# S-adenosylmethionine synthase isoform type-1 (MAT1A), Homo sapiens

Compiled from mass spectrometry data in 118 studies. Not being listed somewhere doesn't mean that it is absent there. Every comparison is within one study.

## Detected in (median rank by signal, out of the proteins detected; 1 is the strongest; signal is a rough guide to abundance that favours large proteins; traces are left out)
* primary hepatocytes: no. 110 of 4900 (3 studies, 110 to 140)
* VL-17A cells: no. 160 of 6100 (1 study)
* liver: no. 160 of 4700 (20 studies, middle half 110 to 200)
* hepatocyte spheroids: no. 170 of 3200 (3 studies, 150 to 240)
* hepatocytes: no. 180 of 3500 (7 studies, 130 to 200)
* C3A cells: no. 230 of 3400 (1 study)
* HepaRG cells: no. 210 of 2200 (3 studies, 190 to 310)
* liver spheroids: no. 300 of 3700 (2 studies, 290 to 310)
* bile: no. 230 of 2000 (2 studies, 200 to 270)
* metastatic pancreatic ductal adenocarcinoma tumor: no. 620 of 7000 (1 study)
* OMM2.5 cells: no. 490 of 3400 (1 study)
* hCMEC/D3 cells: no. 710 of 3200 (1 study)
* pancreas: no. 730 of 2600 (5 studies, 580 to 1100)
* exocrine pancreas: no. 1100 of 5800 (2 studies)
* aortic smooth muscle cells: no. 1100 of 5300 (1 study)
* SK-MEL-2 cells: no. 1200 of 6600 (1 study)
* placenta: no. 750 of 2500 (1 study)
* HepG2 cells: no. 1200 of 6200 (19 studies, middle half 780 to 1700)
* B-ALL cells: no. 680 of 1800 (1 study)
* blood: no. 500 of 950 (1 study)
* HepAD38 cells: no. 1100 of 4400 (1 study)
* endometrium: no. 1100 of 4000 (1 study)
* parietal cortex: no. 1100 of 3700 (1 study)
* adrenal gland: no. 1100 of 3600 (1 study)
* temporal lobe: no. 1200 of 3800 (1 study)
* liver metastasis: no. 1700 of 7000 (1 study)
* tonsil: no. 960 of 2200 (1 study)
* patient-derived tumoroids: no. 1800 of 6600 (1 study)
* iPSC-derived neurons: no. 2000 of 8200 (2 studies, 980 to 2900)
* hepatocyte-like cells: no. 1300 of 3300 (1 study)
* urinary bladder: no. 1300 of 3100 (2 studies, 610 to 2000)
* liver sinusoidal endothelial cells: no. 1900 of 6800 (1 study)
* thrombus: no. 1100 of 2300 (1 study)
* medulla oblongata: no. 1300 of 2900 (1 study)
* prostate: no. 1200 of 2500 (1 study)
* thyroid: no. 1200 of 2200 (1 study)
* germinal vesicle oocytes: no. 2100 of 6000 (1 study)
* induced hepatocytes: no. 2100 of 5900 (1 study)
* cerebellum: no. 1700 of 3900 (1 study)
* 451Lu cells: no. 1800 of 4000 (1 study)
* OCI cells: no. 1500 of 2900 (1 study)
* pancreatic islets: no. 2000 of 4700 (3 studies, 1400 to 3100)
* LS1034 cells: no. 2600 of 7900 (1 study)
* 2-cell embryo: no. 2300 of 6100 (1 study)
* anus: no. 1500 of 2600 (1 study)
* hepatic stellate cells: no. 2500 of 6400 (1 study)
* melanoma: no. 2300 of 4800 (1 study)
* breast tumor: no. 2200 of 4600 (1 study)
* occipital cortex: no. 2100 of 3800 (1 study)
* exocrine pancreas parenchyma: no. 1700 of 2500 (1 study)
* sperm: no. 2800 of 5300 (2 studies, 1400 to 4200)
* UPMM3 cells: no. 2200 of 3200 (1 study)
* embryoid bodies: no. 4000 of 9500 (1 study)
* iPSC-derived cardiomyocytes: no. 3400 of 6000 (1 study)
* Jurkat cells: no. 3800 of 6800 (3 studies, 1300 to 5600)
* MEL202 R625G-DEG cells: no. 4400 of 7900 (1 study)
* pancreatic stroma: no. 3700 of 5300 (1 study)
* pancreatic tumor: no. 4800 of 8200 (2 studies, 4300 to 5400)
* LS174T cells: no. 4100 of 6000 (1 study)
* HT-1080 cells: no. 4900 of 8200 (1 study)
* Huh7 cells (Homo sapiens with SARS coronavirus): no. 4400 of 6500 (1 study)
* NCI-H660 cells: no. 6500 of 9500 (1 study)

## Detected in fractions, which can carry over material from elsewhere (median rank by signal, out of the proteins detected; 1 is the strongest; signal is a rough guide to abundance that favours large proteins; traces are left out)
* liver, RIPA-insoluble fraction: no. 51 of 1600 (1 study)
* primary hepatocytes, culture medium: no. 99 of 870 (1 study)
* HepaRG cells, culture medium: no. 96 of 640 (1 study)
* liver, S9 fraction: no. 140 of 850 (1 study)
* liver, RIPA-soluble fraction: no. 260 of 2200 (1 study)
* MDA-MB-231 cells, exosomes: no. 140 of 530 (1 study)
* liver, low-speed pellet: no. 410 of 3600 (1 study)
* liver, microsomes: no. 430 of 3800 (1 study)
* blood serum, depleted of abundant proteins: no. 330 of 1200 (1 study)
* LS1034 cells, culture medium: no. 1100 of 5700 (1 study)

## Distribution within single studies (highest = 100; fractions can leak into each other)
* HCC1569 cells 100, BT-549 cells 18, LCC2 cells 18, HCC1187 cells 14, down to MCF7 cells 11
* hepatocytes 100, Kupffer cells 4, liver sinusoidal endothelial cells 1, hepatic stellate cells 1
* HepG2 cells 100, HLF cells 73, HLE cells 71, PLC/PRF/5 cells 71, down to SNU-387 cells 27
* SK-MEL-2 cells 100
* HepG2 cells 100, Jurkat cells 1, RKO cells 1, MCF7 cells 1, down to HEK293 cells 1
* HepG2 cells 100, HLF cells 73, HLE cells 71, PLC/PRF/5 cells 71, down to PH5CH-LTm cells 16

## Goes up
* human ALL-SIL T-cell acute lymphoblastic leukemia cells; triciribine (6 h) vs DMSO (6 h): 1.7-fold (n=4)
* human HepG2 cells; JMJD5 knockout vs wild type: 1.6-fold (n=3)
* induced hepatocytes differentiated from human iPSCs in culture vs human induced pluripotent stem cells; induced hepatocytes vs iPSCs, both control: quantified only in iHep control (n=5)
* human Ff-I01 iPSCs differentiated into hepatocyte-like cells in 2D culture; day 13 of differentiation vs day 0 iPSCs: 5.5-fold (n=3)
* human Ff-I01 iPSCs differentiated into hepatocyte-like cells in 2D culture; day 17 of differentiation vs day 0 iPSCs: 20-fold (n=2)
* human Ff-I01 iPSCs differentiated into hepatocyte-like cells in 2D culture; day 21 of differentiation vs day 0 iPSCs: 83-fold (n=3)
* human K562 chronic myeloid leukemia cells and their imatinib-resistant derivative ImR; imatinib-resistant ImR vs parental K562, both drug-free: 2-fold (n=4)
* fresh-frozen tumour tissue from patients with liver or bile duct cancers; hepatocellular carcinoma vs intrahepatic cholangiocarcinoma on normal liver: 10-fold (n=6)
* human LNCaP cells; compound T (48 h) vs DMSO: 1.5-fold (n=3)
* human SH-SY5Y neuroblastoma cells; differentiation for 10 days vs undifferentiated, wild type: 1.6-fold (n=3)
* human SW1222 colorectal cancer cells; hypoxia vs normoxia, both at pH 6.4: 2.7-fold (n=3)
* human SW1222 colorectal cancer cells; acidic pH 6.4 vs pH 7.4, both in hypoxia: 2.3-fold (n=3)

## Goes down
* human BT474 breast cancer cells; 20 µM E2 vs untreated: 2.1-fold (n=4)
* microdissected parenchymal regions of pancreas from pancreatic ductal adenocarcinoma patients; neoplastic parenchyma vs histologically healthy acinar parenchyma: 3.2-fold (n=9)
* differentiated human HepaRG hepatocyte-like cells; middle-dose deoxynivalenol vs DMSO vehicle: 1.5-fold (n=4)
* differentiated human HepaRG hepatocyte-like cells; high-dose deoxynivalenol vs DMSO vehicle: 2.9-fold (n=4)
* hepatic progenitor cells (day 9 of differentiation) derived from human embryonic stem cells; HNF4A DNA-binding domain deletion vs wild type, at day 9: quantified only in Day 9 WT (n=4)
* immature hepatocytes (day 16 of differentiation) derived from human embryonic stem cells; HNF4A DNA-binding domain deletion vs wild type, at day 16: quantified only in Day 16 WT (n=4)
* proliferative early-passage human IMR90 lung fibroblasts; Inflachromene (5 days) vs untreated: 3.2-fold (n=3)
* H9 human embryonic stem cells differentiating into induced neurons by NGN2 induction; day 2 vs day 0 of neuronal differentiation: 2.4-fold (n=2)
* H9 human embryonic stem cells differentiating into induced neurons by NGN2 induction; day 4 vs day 0 of neuronal differentiation: 6.9-fold (n=2)
* H9 human embryonic stem cells differentiating into induced neurons by NGN2 induction; day 6 vs day 0 of neuronal differentiation: 18-fold (n=2)
* H9 human embryonic stem cells differentiating into induced neurons by NGN2 induction; day 8 vs day 0 of neuronal differentiation: 27-fold (n=2); this study has 2 more such comparisons
* human induced pluripotent stem cells differentiated into keratinocytes in culture; day 17 of differentiation vs day 0: quantified only in Day 0 (n=5)
* human KOLF2.1J iPSCs differentiated into neurons in culture; day 7 of neuronal differentiation vs undifferentiated iPSCs: 2.9-fold (n=5)
* human KOLF2.1J iPSCs differentiated into neurons in culture; day 10 of neuronal differentiation vs undifferentiated iPSCs: 3.3-fold (n=5)
* human KOLF2.1J iPSCs differentiated into neurons in culture; day 14 of neuronal differentiation vs undifferentiated iPSCs: 3.8-fold (n=5)
* human KOLF2.1J iPSCs differentiated into neurons in culture; day 21 of neuronal differentiation vs undifferentiated iPSCs: 4.4-fold (n=5)
* human KOLF2.1J iPSCs differentiated into neurons in culture; day 28 of neuronal differentiation vs undifferentiated iPSCs: 4.9-fold (n=5)
* liver tissue from patients with hepatocellular carcinoma; hepatocellular carcinoma tumor vs adjacent non-tumor tissue: 3.8-fold (n=124)
* liver tissue of hepatocellular carcinoma patients; hepatocellular carcinoma tumor vs matched adjacent non-tumor tissue: 5.1-fold (n=8)
* formalin-fixed paraffin-embedded liver tissue from patients with hepatocellular carcinoma; lymphocyte-rich hepatocellular carcinoma vs adjacent normal tissue: 1.9-fold (n=13)
* immune cell-depleted cell pellets (tumor, hepatocyte and stromal cells) from liver tissue of patients with hepatocellular carcinoma; hepatocellular carcinoma tumor vs adjacent non-tumorous liver: 2.5-fold (n=29)
* RIPA-soluble protein fraction of human liver tissue; severe alcohol-related hepatitis vs healthy liver: 2.4-fold (n=11)
* RIPA-soluble protein fraction of human liver tissue; severe alcohol-related hepatitis vs alcohol-related cirrhosis: 1.9-fold (n=12)
* RIPA-insoluble protein fraction of human liver tissue; severe alcohol-related hepatitis vs healthy liver: 3-fold (n=11)
* RIPA-insoluble protein fraction of human liver tissue; severe alcohol-related hepatitis vs alcohol-related cirrhosis: 1.7-fold (n=11)
* human MDA-MB-231 breast cancer cells; palbociclib (7 days) vs DMSO, in serum-containing medium: 1.8-fold (n=2)
* human MDA-MB-231 breast cancer cells; palbociclib (7 days) vs DMSO, serum-free medium for the last 24 h: 1.7-fold (n=3)
* formalin-fixed paraffin-embedded pancreas tissue from people; acinar cell carcinoma vs normal: 3.4-fold (n=9)
* formalin-fixed paraffin-embedded pancreas tissue from people; pancreatic ductal adenocarcinoma vs normal: quantified only in normal (n=9)

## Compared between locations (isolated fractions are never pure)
* Homo sapiens; hepatic stellate cells vs hepatocytes: 81-fold lower (n=3)
* Homo sapiens; HepG2 cells vs PH5CH hepatocytes: 2.5-fold higher (n=3)
* Homo sapiens; HLE cells vs PH5CH hepatocytes: 1.8-fold higher (n=3)
* Homo sapiens; liver sinusoidal endothelial cells vs hepatocytes: 65-fold lower (n=3)
* Homo sapiens; ductal organoids vs exocrine tissue: quantified only in Exocrine tissue (n=2)
* Homo sapiens; islets vs exocrine tissue, non-pregnant: 3.6-fold lower (n=6)